## nuoF – NADH dehydrogenase I, F subunit in Pseudomonas putida [Q88FH3]

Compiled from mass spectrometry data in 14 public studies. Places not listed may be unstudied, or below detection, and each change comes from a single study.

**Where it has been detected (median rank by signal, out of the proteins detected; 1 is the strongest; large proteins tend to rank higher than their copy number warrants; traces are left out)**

cultured cells [no. 280 of 2000 (14 studies, middle half 240 to 360)]

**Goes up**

glucose with acetate vs glucose alone [Pseudomonas putida KT2440 wild-type strain cultures]: 1.6× (n=3)
acetate vs glucose as sole carbon source [rhamnolipid-producing Pseudomonas putida JAG1 (KT2440 derivative) cells grown in M9 mineral medium]: 2× (n=5)

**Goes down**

CRISPRi PP_0368+PP_0812+PP_4189 vs control strain [Pseudomonas putida KT2440 CRISPRi strains engineered for isoprenol production]: 1.8× (n=3)
CRISPRi PP_0812+PP_0813+PP_1317 vs control strain [Pseudomonas putida KT2440 CRISPRi strains engineered for isoprenol production]: 1.6× (n=3)
CRISPRi PP_0812+PP_2136 vs control strain [Pseudomonas putida KT2440 CRISPRi strains engineered for isoprenol production]: 1.7× (n=3)